## VIT_09s0002g05730, Hydrolase_4 domain-containing protein, Vitis vinifera [F6HX77]

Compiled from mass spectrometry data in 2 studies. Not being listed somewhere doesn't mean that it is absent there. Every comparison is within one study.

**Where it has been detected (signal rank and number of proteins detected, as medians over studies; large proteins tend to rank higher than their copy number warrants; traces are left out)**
* berry mesocarp — no. 570 of 1400 (1 study)
* leaf petiole (Vitis vinifera with Grapevine red blotch virus) — no. 980 of 4000 (1 study)
* leaf petiole — no. 1000 of 3900 (1 study)
* leaf (Vitis vinifera with Grapevine red blotch virus) — no. 1800 of 3000 (1 study)

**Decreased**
* veraison vs pre-veraison [berry mesocarp of Niagara Rosada grapevine]: 4.3x (n=3)
* post-veraison vs pre-veraison [berry mesocarp of Niagara Rosada grapevine]: 6.4x (n=3)